**CDC34 (Ubiquitin-conjugating enzyme E2-34 kDa), Saccharomyces cerevisiae**

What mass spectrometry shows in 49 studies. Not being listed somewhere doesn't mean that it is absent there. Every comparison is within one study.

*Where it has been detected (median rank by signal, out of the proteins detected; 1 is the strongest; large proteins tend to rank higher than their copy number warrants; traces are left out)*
- cultured cells [rank 1800 of 3600 (45 studies, middle half 1400 to 2000)]

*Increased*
- Saccharomyces cerevisiae cells; 42 °C for 60 min vs 25 °C, wild type: 5.7-fold (n=3)
- Saccharomyces cerevisiae anchor-away strain cells; 42 °C for 30 min vs 25 °C, control strain: 2.6-fold (n=3)
- Saccharomyces cerevisiae cells; 2 h recovery vs YPE growth, wild type: 1.5-fold (n=3)

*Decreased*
- wild-type Saccharomyces cerevisiae cells grown in SCD medium; tunicamycin (4 h) vs untreated: 1.8-fold (n=4)
- Saccharomyces cerevisiae cells; 42 °C for 60 min vs 25 °C, Hsf1-depleted Msn2/4-deleted cells: 7.4-fold (n=3)
- Saccharomyces cerevisiae cells; 37 °C for 60 min vs 25 °C, Hsf1-depleted Msn2/4-deleted cells: 3.6-fold (n=3)
- Saccharomyces cerevisiae cells; Hsf1 depletion with Msn2/Msn4 deletion vs wild type, at 37 °C for 60 min: 3.7-fold (n=2)
- Saccharomyces cerevisiae BY4741 cells; 2 h glycerol at 37°C vs glucose, wild type: 1.5-fold (n=4)
- whole-cell homogenate of Saccharomyces cerevisiae (strain SSY122) cells grown in SCD medium; 2 ug/ml tunicamycin (3 h) vs untreated: 1.6-fold (n=3)

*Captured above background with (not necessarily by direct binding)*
- anti-GFP pull-downs from Saccharomyces cerevisiae cells expressing GFP or GFP-Sgt1; GFP-Sgt1 pull-down vs GFP alone, at 30 °C: 5.5-fold (n=4)
- anti-GFP pull-downs from Saccharomyces cerevisiae cells expressing GFP or GFP-Sgt1; GFP-Sgt1 pull-down vs GFP alone, after heat shock at 42 °C for 30 min: 3.4-fold (n=4)

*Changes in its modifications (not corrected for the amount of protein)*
- S282 phosphorylation (P14682): Saccharomyces cerevisiae BY4741 cells; starvation vs exponential growth: 1.9-fold lower (n=2)
- S9 phosphorylation (P14682): Saccharomyces cerevisiae cells grown in SD medium; 8 days of starvation vs exponential growth, both untreated: quantified only in day 8 untreated (n=3)